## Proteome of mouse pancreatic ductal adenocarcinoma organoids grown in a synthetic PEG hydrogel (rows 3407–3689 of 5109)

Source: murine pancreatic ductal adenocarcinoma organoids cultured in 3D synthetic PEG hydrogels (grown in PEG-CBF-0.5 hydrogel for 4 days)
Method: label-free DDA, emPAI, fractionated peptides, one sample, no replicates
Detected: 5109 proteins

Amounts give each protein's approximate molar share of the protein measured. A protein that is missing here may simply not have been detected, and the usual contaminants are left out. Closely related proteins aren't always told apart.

Rank,Gene name,Accession,Protein name,Abundance (ppm)
3407,Irf2bp1,Q8R3Y8,Interferon regulatory factor 2-binding protein 1,8.1
3408,Mpp7,Q8BVD5,MAGUK p55 subfamily member 7,8.1
3409,Papss2,O88428,Bifunctional 3'-phosphoadenosine 5'-phosphosulfate synthase 2,8.1
3410,Epb41l5,Q8BGS1,Band 4.1-like protein 5,8.1
3411,Ash2l,Q91X20,Set1/Ash2 histone methyltransferase complex subunit ASH2,8.1
3412,Parn,Q8VDG3,Poly(A)-specific ribonuclease PARN,8.1
3413,Nup210,Q9QY81,Nuclear pore membrane glycoprotein 210,8.1
3414,Uhrf2,Q7TMI3,E3 ubiquitin-protein ligase UHRF2,8.1
3415,Avil,O88398,Advillin,8.1
3416,Incenp,Q9WU62,Inner centromere protein,8.1
3417,Ubr5,Q80TP3,E3 ubiquitin-protein ligase UBR5,8.1
3418,Esyt1,Q3U7R1,Extended synaptotagmin-1,8.1
3419,Anapc10,Q8K2H6,Anaphase-promoting complex subunit 10,8
3420,Sdhaf2,Q8C6I2,"Succinate dehydrogenase assembly factor 2, mitochondrial",8
3421,Vps52,Q8C754,Vacuolar protein sorting-associated protein 52 homolog,8
3422,Mphosph8,Q3TYA6,M-phase phosphoprotein 8,8
3423,Tgif1,P70284,Homeobox protein TGIF1,8
3424,Ubtd2,Q6PGH0,Ubiquitin domain-containing protein 2,8
3425,Cisd3,B1AR13,"CDGSH iron-sulfur domain-containing protein 3, mitochondrial",8
3426,Abcb8,Q9CXJ4,Mitochondrial potassium channel ATP-binding subunit,8
3427,Mtrfr,Q80VP5,Mitochondrial translation release factor in rescue,8
3428,Ccdc22,Q9JIG7,Coiled-coil domain-containing protein 22,8
3429,Ssbp3,Q9D032,Single-stranded DNA-binding protein 3,8
3430,Dhx33,Q80VY9,ATP-dependent RNA helicase DHX33,8
3431,Use1,Q9CQ56,Vesicle transport protein USE1,8
3432,Cnp,P16330,"2',3'-cyclic-nucleotide 3'-phosphodiesterase",8
3433,Ifi30,Q9ESY9,Gamma-interferon-inducible lysosomal thiol reductase,8
3434,Tmem109,Q3UBX0,Voltage-gated monoatomic cation channel TMEM109,8
3435,Mdp1,Q9D967,Magnesium-dependent phosphatase 1,8
3436,Chlsn,Q9CXL3,Cholesin,8
3437,Czib,Q8BHG2,CXXC motif containing zinc binding protein,8
3438,Znf511,Q6P0X2,Zinc finger protein 511,8
3439,Ube2g1,P62254,Ubiquitin-conjugating enzyme E2 G1,8
3440,Cbx8,Q9QXV1,Chromobox protein homolog 8,8
3441,DSCC1,Q14AI0,Sister chromatid cohesion protein DCC1,8
3442,Epn2,Q8CHU3,Epsin-2,8
3443,Suv39h1,O54864,Histone-lysine N-methyltransferase SUV39H1,8
3444,Chac2,Q9CQG1,Putative glutathione-specific gamma-glutamylcyclotransferase 2,8
3445,Alkbh5,Q3TSG4,RNA demethylase ALKBH5,8
3446,P2rx4,Q9JJX6,P2X purinoceptor 4,8
3447,Retreg1,Q8VE91,Reticulophagy regulator 1,8
3448,Tapbp,Q9R233,Tapasin,8
3449,Mrpl35,Q9CQL6,Large ribosomal subunit protein bL35m,8
3450,Tpk1,Q9R0M5,Thiamine pyrophosphokinase 1,8
3451,Mrpl32,Q9DCI9,Large ribosomal subunit protein bL32m,8
3452,Pex5,O09012,Peroxisomal targeting signal 1 receptor,8
3453,Rnf181,Q9CY62,E3 ubiquitin-protein ligase RNF181,8
3454,Stk17b,Q8BG48,Serine/threonine-protein kinase 17B,8
3455,Akt1s1,Q9D1F4,Proline-rich AKT1 substrate 1,8
3456,Mrpl20,Q9CQL4,Large ribosomal subunit protein bL20m,8
3457,Mfap1,Q9CQU1,Microfibrillar-associated protein 1,8
3458,Mecr,Q9DCS3,"Enoyl-[acyl-carrier-protein] reductase, mitochondrial",8
3459,Gmeb1,Q9JL60,Glucocorticoid modulatory element-binding protein 1,8
3460,Nucks1,Q80XU3,Nuclear ubiquitous casein and cyclin-dependent kinase substrate 1,8
3461,Nol9,Q3TZX8,Polynucleotide 5'-hydroxyl-kinase NOL9,8
3462,Tars3,Q8BLY2,"Threonine--tRNA ligase 2, cytoplasmic",8
3463,Ints7,Q7TQK1,Integrator complex subunit 7,7.9
3464,Eif4g3,Q80XI3,Eukaryotic translation initiation factor 4 gamma 3,7.9
3465,Eppk1,Q8R0W0,Epiplakin,7.9
3466,Sestd1,Q80UK0,SEC14 domain and spectrin repeat-containing protein 1,7.9
3467,Chdh,Q8BJ64,"Choline dehydrogenase, mitochondrial",7.9
3468,Phldb2,Q8K1N2,Pleckstrin homology-like domain family B member 2,7.9
3469,Pik3ap1,Q9EQ32,Phosphoinositide 3-kinase adapter protein 1,7.9
3470,Klhl9,Q6ZPT1,Kelch-like protein 9,7.9
3471,Trip12,G5E870,E3 ubiquitin-protein ligase TRIP12,7.9
3472,Ints1,Q6P4S8,Integrator complex subunit 1,7.9
3473,Slc7a1,Q09143,High affinity cationic amino acid transporter 1,7.9
3474,Ect2,Q07139,Protein ECT2,7.9
3475,Chtf18,Q8BIW9,Chromosome transmission fidelity protein 18 homolog,7.9
3476,Ptpn2,Q06180,Tyrosine-protein phosphatase non-receptor type 2,7.9
3477,Snx4,Q91YJ2,Sorting nexin-4,7.9
3478,Ccnb2,P30276,G2/mitotic-specific cyclin-B2,7.9
3479,Entpd2,O55026,Ectonucleoside triphosphate diphosphohydrolase 2,7.9
3480,Adam9,Q61072,Disintegrin and metalloproteinase domain-containing protein 9,7.8
3481,Plod1,Q9R0E2,"Procollagen-lysine,2-oxoglutarate 5-dioxygenase 1",7.8
3482,Ptpn13,Q64512,Tyrosine-protein phosphatase non-receptor type 13,7.8
3483,Evpl,Q9D952,Envoplakin,7.8
3484,Ammecr1l,Q8JZZ6,AMMECR1-like protein,7.7
3485,Ydjc,Q14BV6,Carbohydrate deacetylase,7.7
3486,Tead1,P30051,Transcriptional enhancer factor TEF-1,7.7
3487,Cd2bp2,Q9CWK3,CD2 antigen cytoplasmic tail-binding protein 2,7.7
3488,Gpalpp1,Q69ZC8,GPALPP motifs-containing protein 1,7.7
3489,Ldlrap1,Q8C142,Low density lipoprotein receptor adapter protein 1,7.7
3490,Gpatch11,Q3UFS4,G patch domain-containing protein 11,7.7
3491,Coq9,Q8K1Z0,"Ubiquinone biosynthesis protein COQ9, mitochondrial",7.7
3492,Pon2,Q62086,Serum paraoxonase/arylesterase 2,7.7
3493,Surf2,P09926,Surfeit locus protein 2,7.7
3494,Wbp4,Q61048,WW domain-binding protein 4,7.7
3495,Mrpl10,Q3TBW2,Large ribosomal subunit protein uL10m,7.7
3496,Tmx4,Q8C0L0,Thioredoxin-related transmembrane protein 4,7.7
3497,Nsmce1,Q9D720,Non-structural maintenance of chromosomes element 1 homolog,7.7
3498,Kct2,Q8K201,Keratinocyte-associated transmembrane protein 2,7.7
3499,Cers2,Q924Z4,Ceramide synthase 2,7.7
3500,Rbmx2,Q8R0F5,"RNA-binding motif protein, X-linked 2",7.7
3501,Zc3h8,Q9JJ48,Zinc finger CCCH domain-containing protein 8,7.7
3502,Rrp36,Q3UFY0,Ribosomal RNA processing protein 36 homolog,7.7
3503,B4galnt1,Q09200,"Beta-1,4 N-acetylgalactosaminyltransferase 1",7.7
3504,Pmf1,Q9CPV5,Polyamine-modulated factor 1,7.7
3505,Man2b1,O09159,Lysosomal alpha-mannosidase,7.7
3506,Ric8a,Q3TIR3,Chaperone Ric-8A,7.7
3507,Znf800,Q0VEE6,Zinc finger protein 800,7.7
3508,Dhx29,Q6PGC1,ATP-dependent RNA helicase DHX29,7.7
3509,Plekhf1,Q3TB82,Pleckstrin homology domain-containing family F member 1,7.7
3510,Slc39a7,Q31125,Zinc transporter SLC39A7,7.7
3511,Atad2,Q8CDM1,ATPase family AAA domain-containing protein 2,7.7
3512,Cp,Q61147,Ceruloplasmin,7.7
3513,Tp53bp1,P70399,TP53-binding protein 1,7.7
3514,Chaf1a,Q9QWF0,Chromatin assembly factor 1 subunit A,7.7
3515,Lsm14a,Q8K2F8,Protein LSM14 homolog A,7.6
3516,Vwa5a,Q99KC8,von Willebrand factor A domain-containing protein 5A,7.6
3517,Rfc1,P35601,Replication factor C subunit 1,7.6
3518,Atxn3,Q9CVD2,Ataxin-3,7.6
3519,Zdhhc20,Q5Y5T1,Palmitoyltransferase ZDHHC20,7.6
3520,Ubp1,Q811S7,Upstream-binding protein 1,7.6
3521,Fam50a,Q9WV03,Protein FAM50A,7.6
3522,Lamp2,P17047,Lysosome-associated membrane glycoprotein 2,7.6
3523,Neu1,O35657,Sialidase-1,7.6
3524,Pogz,Q8BZH4,Pogo transposable element with ZNF domain,7.6
3525,Ttc4,Q8R3H9,Tetratricopeptide repeat protein 4,7.6
3526,Sgpp1,Q9JI99,Sphingosine-1-phosphate phosphatase 1,7.6
3527,Ntan1,Q64311,Protein N-terminal asparagine amidohydrolase,7.6
3528,Stx18,Q8VDS8,Syntaxin-18,7.6
3529,Trub1,Q8C0D0,Pseudouridylate synthase TRUB1,7.6
3530,Lcor,Q6ZPI3,Ligand-dependent corepressor,7.6
3531,Ccdc88c,Q6VGS5,Protein Daple,7.6
3532,Ppp1r10,Q80W00,Serine/threonine-protein phosphatase 1 regulatory subunit 10,7.6
3533,Nfkb1,P25799,Nuclear factor NF-kappa-B p105 subunit,7.6
3534,Gripap1,Q8VD04,GRIP1-associated protein 1,7.5
3535,Sh3bp4,Q921I6,SH3 domain-binding protein 4,7.5
3536,Ltv1,Q6NSQ7,Protein LTV1 homolog,7.5
3537,Xpnpep3,B7ZMP1,Xaa-Pro aminopeptidase 3,7.5
3538,Ctu2,Q3U308,Cytoplasmic tRNA 2-thiolation protein 2,7.5
3539,Arih1,Q9Z1K5,E3 ubiquitin-protein ligase ARIH1,7.5
3540,Gcdh,Q60759,"Glutaryl-CoA dehydrogenase, mitochondrial",7.5
3541,Toe1,Q9D2E2,Target of EGR1 protein 1,7.5
3542,Utp20,Q5XG71,Small subunit processome component 20 homolog,7.5
3543,Dvl2,Q60838,Segment polarity protein dishevelled homolog DVL-2,7.5
3544,Rabl6,Q5U3K5,Rab-like protein 6,7.5
3545,Itprid2,Q922B9,Protein ITPRID2,7.5
3546,Usp8,Q80U87,Ubiquitin carboxyl-terminal hydrolase 8,7.5
3547,Cog8,Q9JJA2,Conserved oligomeric Golgi complex subunit 8,7.5
3548,Sqle,P52019,Squalene monooxygenase,7.5
3549,Trim32,Q8CH72,E3 ubiquitin-protein ligase TRIM32,7.4
3550,Cnnm3,Q32NY4,Metal transporter CNNM3,7.4
3551,Ints5,Q8CHT3,Integrator complex subunit 5,7.4
3552,Ankzf1,Q80UU1,tRNA endonuclease ANKZF1,7.4
3553,Sec14l1,A8Y5H7,SEC14-like protein 1,7.4
3554,Anapc4,Q91W96,Anaphase-promoting complex subunit 4,7.4
3555,Cul5,Q9D5V5,Cullin-5,7.4
3556,Orc1,Q9Z1N2,Origin recognition complex subunit 1,7.4
3557,Stag1,Q9D3E6,Cohesin subunit SA-1,7.3
3558,Ppip5k2,Q6ZQB6,Inositol hexakisphosphate and diphosphoinositol-pentakisphosphate kinase 2,7.3
3559,Cpd,O89001,Carboxypeptidase D,7.3
3560,Polr1a,O35134,DNA-directed RNA polymerase I subunit RPA1,7.3
3561,Tmem9,Q9CR23,Proton-transporting V-type ATPase complex assembly regulator TMEM9,7.2
3562,Stard4,Q99JV5,StAR-related lipid transfer protein 4,7.2
3563,Hacd3,Q8K2C9,Very-long-chain (3R)-3-hydroxyacyl-CoA dehydratase 3,7.2
3564,Smap1,Q91VZ6,Stromal membrane-associated protein 1,7.2
3565,Lgalsl,Q8VED9,Galectin-related protein,7.2
3566,Arl15,Q8BGR6,ADP-ribosylation factor-like protein 15,7.2
3567,Tmem41a,Q9D8U2,Transmembrane protein 41A,7.2
3568,Sec11a,Q9R0P6,Signal peptidase complex catalytic subunit SEC11A,7.2
3569,Dctpp1,Q9QY93,dCTP pyrophosphatase 1,7.2
3570,Enoph1,Q8BGB7,Enolase-phosphatase E1,7.2
3571,Mlf2,Q99KX1,Myeloid leukemia factor 2,7.2
3572,Derl1,Q99J56,Derlin-1,7.2
3573,Syf2,Q9D198,Pre-mRNA-splicing factor SYF2,7.2
3574,Sdad1,Q80UZ2,Protein SDA1 homolog,7.2
3575,Rab11fip1,Q9D620,Rab11 family-interacting protein 1,7.2
3576,Pom121,Q8K3Z9,Nuclear envelope pore membrane protein POM 121,7.2
3577,Taf8,Q9EQH4,Transcription initiation factor TFIID subunit 8,7.2
3578,Ube2r2,Q6ZWZ2,Ubiquitin-conjugating enzyme E2 R2,7.2
3579,Cdc34,Q8CFI2,Ubiquitin-conjugating enzyme E2 R1,7.2
3580,Ube2j2,Q6P073,Ubiquitin-conjugating enzyme E2 J2,7.2
3581,Ppp1r1b,Q60829,Protein phosphatase 1 regulatory subunit 1B,7.2
3582,Tmem186,Q9CR76,Transmembrane protein 186,7.2
3583,Elmo3,Q8BYZ7,Engulfment and cell motility protein 3,7.2
3584,Usp16,Q99LG0,Ubiquitin carboxyl-terminal hydrolase 16,7.2
3585,Spast,Q9QYY8,Spastin,7.2
3586,Pkn1,P70268,Serine/threonine-protein kinase N1,7.2
3587,Exoc3,Q6KAR6,Exocyst complex component 3,7.2
3588,Znf185,Q62394,Zinc finger protein 185,7.2
3589,Get4,Q9D1H7,Golgi to ER traffic protein 4 homolog,7.2
3590,Pex19,Q8VCI5,Peroxisomal biogenesis factor 19,7.2
3591,Timmdc1,Q8BUY5,"Complex I assembly factor TIMMDC1, mitochondrial",7.2
3592,Hax1,O35387,HCLS1-associated protein X-1,7.2
3593,Nipsnap3b,Q9CQE1,Protein NipSnap homolog 3B,7.2
3594,Sgf29,Q9DA08,SAGA-associated factor 29,7.2
3595,Babam1,Q3UI43,BRISC and BRCA1-A complex member 1,7.2
3596,Alkbh3,Q8K1E6,Alpha-ketoglutarate-dependent dioxygenase alkB homolog 3,7.2
3597,Stom,P54116,Stomatin,7.2
3598,Spin1,Q61142,Spindlin-1,7.2
3599,Wapl,Q65Z40,Wings apart-like protein homolog,7.2
3600,Mrpl40,Q9Z2Q5,Large ribosomal subunit protein mL40,7.2
3601,Chmp6,P0C0A3,Charged multivesicular body protein 6,7.2
3602,Dctd,Q8K2D6,Deoxycytidylate deaminase,7.2
3603,Nudt14,Q9D142,Uridine diphosphate glucose pyrophosphatase NUDT14,7.2
3604,Q9CWU4,Q9CWU4,UPF0690 protein C1orf52 homolog,7.2
3605,Prc1,Q99K43,Protein regulator of cytokinesis 1,7.2
3606,Rpf2,Q9JJ80,Ribosome production factor 2 homolog,7.2
3607,Rbms2,Q8VC70,"RNA-binding motif, single-stranded-interacting protein 2",7.2
3608,Aktip,Q64362,AKT-interacting protein,7.2
3609,Gla,P51569,Alpha-galactosidase A,7.2
3610,Ska3,Q8C263,SKA complex subunit 3,7.2
3611,Idh3g,P70404,"Isocitrate dehydrogenase [NAD] subunit gamma 1, mitochondrial",7.2
3612,Tom1,O88746,Target of Myb1 membrane trafficking protein,7.2
3613,Oxnad1,Q8VE38,Oxidoreductase NAD-binding domain-containing protein 1,7.2
3614,Rcl1,Q9JJT0,RNA 3'-terminal phosphate cyclase-like protein,7.2
3615,Nptn,P97300,Neuroplastin,7.2
3616,Plbd2,Q3TCN2,Putative phospholipase B-like 2,7.2
3617,Gphn,Q8BUV3,Gephyrin,7.2
3618,Gnas,Q6R0H7,Guanine nucleotide-binding protein G(s) subunit alpha isoforms XLas,7.2
3619,Pex6,Q99LC9,Peroxisomal ATPase PEX6,7.2
3620,Ints9,Q8K114,Integrator complex subunit 9,7.2
3621,Snx9,Q91VH2,Sorting nexin-9,7.2
3622,Vangl1,Q80Z96,Vang-like protein 1,7.2
3623,Foxp1,P58462,Forkhead box protein P1,7.2
3624,Ttc38,A3KMP2,Tetratricopeptide repeat protein 38,7.2
3625,Rcor1,Q8CFE3,REST corepressor 1,7.2
3626,Med22,Q62276,Mediator of RNA polymerase II transcription subunit 22,7.2
3627,Tacc3,Q9JJ11,Transforming acidic coiled-coil-containing protein 3,7.2
3628,Taco1,Q8K0Z7,Translational activator of cytochrome c oxidase 1,7.2
3629,Slc39a4,Q78IQ7,Zinc transporter ZIP4,7.2
3630,Atg4b,Q8BGE6,Cysteine protease ATG4B,7.2
3631,Clic3,Q9D7P7,Chloride intracellular channel protein 3,7.2
3632,Rab43,Q8CG50,Ras-related protein Rab-43,7.2
3633,Arg2,O08691,"Arginase-2, mitochondrial",7.2
3634,Stag2,O35638,Cohesin subunit SA-2,7.1
3635,Tbc1d2,B1AVH7,TBC1 domain family member 2A,7.1
3636,Cdca2,Q14B71,Cell division cycle-associated protein 2,7.1
3637,Htatsf1,Q8BGC0,17S U2 SnRNP complex component HTATSF1,7.1
3638,Gcc1,Q9D4H2,GRIP and coiled-coil domain-containing protein 1,7.1
3639,Fcsk,Q7TMC8,L-fucose kinase,7.1
3640,Dnaaf5,B9EJR8,Dynein axonemal assembly factor 5,7
3641,Ston2,Q8BZ60,Stonin-2,7
3642,Strip1,Q8C079,Striatin-interacting protein 1,7
3643,Arid1a,A2BH40,AT-rich interactive domain-containing protein 1A,7
3644,Dip2b,Q3UH60,Disco-interacting protein 2 homolog B,7
3645,Pard3,Q99NH2,Partitioning defective 3 homolog,7
3646,Wdr76,A6PWY4,WD repeat-containing protein 76,7
3647,Cog6,Q8R3I3,Conserved oligomeric Golgi complex subunit 6,7
3648,Ncstn,P57716,Nicastrin,7
3649,Ints11,Q9CWS4,Integrator complex subunit 11,7
3650,Washc4,Q3UMB9,WASH complex subunit 4,7
3651,Melk,Q61846,Maternal embryonic leucine zipper kinase,7
3652,Timeless,Q9R1X4,Protein timeless homolog,7
3653,Ggcx,Q9QYC7,Vitamin K-dependent gamma-carboxylase,6.9
3654,Senp3,Q9EP97,Sentrin-specific protease 3,6.9
3655,Edc3,Q8K2D3,Enhancer of mRNA-decapping protein 3,6.9
3656,Slc44a4,Q91VA1,Choline transporter-like protein 4,6.9
3657,Ica1,P97411,Islet cell autoantigen 1,6.9
3658,Vrk3,Q8K3G5,Serine/threonine-protein kinase VRK3,6.9
3659,Aldh1l2,Q8K009,Mitochondrial 10-formyltetrahydrofolate dehydrogenase,6.9
3660,Wdr6,Q99ME2,tRNA (34-2'-O)-methyltransferase regulator WDR6,6.9
3661,Cnot11,Q9CWN7,CCR4-NOT transcription complex subunit 11,6.9
3662,Scly,Q9JLI6,Selenocysteine lyase,6.9
3663,Mettl2,Q8BMK1,tRNA N(3)-cytidine methyltransferase METTL2,6.9
3664,Nagpa,Q8BJ48,N-acetylglucosamine-1-phosphodiester alpha-N-acetylglucosaminidase,6.9
3665,Coq6,Q8R1S0,"Ubiquinone biosynthesis monooxygenase COQ6, mitochondrial",6.9
3666,Rxra,P28700,Retinoic acid receptor RXR-alpha,6.9
3667,Poglut1,Q8BYB9,Protein O-glucosyltransferase 1,6.9
3668,Alg11,Q3TZM9,"GDP-Man:Man(3)GlcNAc(2)-PP-Dol alpha-1,2-mannosyltransferase",6.9
3669,Sowahc,Q8C0J6,Ankyrin repeat domain-containing protein SOWAHC,6.9
3670,Tars2,Q3UQ84,"Threonine--tRNA ligase, mitochondrial",6.8
3671,Mtmr12,Q80TA6,Myotubularin-related protein 12,6.8
3672,Stat1,P42225,Signal transducer and activator of transcription 1,6.8
3673,Vps35l,Q8BWQ6,VPS35 endosomal protein-sorting factor-like,6.8
3674,Ube3c,Q80U95,Ubiquitin-protein ligase E3C,6.8
3675,Zcchc9,Q8R1J3,Zinc finger CCHC domain-containing protein 9,6.8
3676,Pnkd,Q69ZP3,Probable thioesterase PNKD,6.8
3677,Serhl,Q9EPB5,Serine hydrolase-like protein,6.8
3678,Hsdl1,Q8BTX9,Inactive hydroxysteroid dehydrogenase-like protein 1,6.8
3679,Zfand1,Q8BFR6,AN1-type zinc finger protein 1,6.8
3680,Spg21,Q9CQC8,Maspardin,6.8
3681,Haus5,Q9D786,HAUS augmin-like complex subunit 5,6.8
3682,Wdr46,Q9Z0H1,WD repeat-containing protein 46,6.8
3683,Tbrg4,Q91YM4,FAST kinase domain-containing protein 4,6.8
3684,Cds2,Q99L43,Phosphatidate cytidylyltransferase 2,6.8
3685,Gmpr,Q9DCZ1,GMP reductase 1,6.8
3686,Atrx,Q61687,Transcriptional regulator ATRX,6.8
3687,Rfx1,P48377,MHC class II regulatory factor RFX1,6.8
3688,B4galt5,Q9JMK0,"Beta-1,4-galactosyltransferase 5",6.8
3689,Gabpb2,P81069,GA-binding protein subunit beta-2,6.8